SC34, Large ribosomal subunit protein uL16z, Oryza sativa

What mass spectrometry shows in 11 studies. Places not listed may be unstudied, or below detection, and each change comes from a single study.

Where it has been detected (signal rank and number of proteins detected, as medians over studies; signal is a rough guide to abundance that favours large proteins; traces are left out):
seed	#290 of 6000 (1 study)
seedling	#400 of 4200 (1 study)
leaf	#880 of 6200 (7 studies, 480 to 6400)
leaf (Oryza sativa with Magnaporthe oryzae)	#870 of 2300 (1 study)
shoot (Oryza sativa with Rhizoctonia solani)	#1400 of 4300 (1 study)
shoot	#1500 of 4300 (1 study)
anther	#1000 of 1700 (1 study)
cultured cells	#1200 of 1900 (1 study)

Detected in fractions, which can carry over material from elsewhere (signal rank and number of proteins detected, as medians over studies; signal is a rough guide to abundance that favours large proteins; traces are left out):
shoot, extracellular vesicles	#620 of 3900 (1 study)
shoot, extracellular vesicles (Oryza sativa with Rhizoctonia solani)	#740 of 3300 (1 study)

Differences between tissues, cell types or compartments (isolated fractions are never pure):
Oryza sativa; seed vs leaf: 2.5x higher (n=3)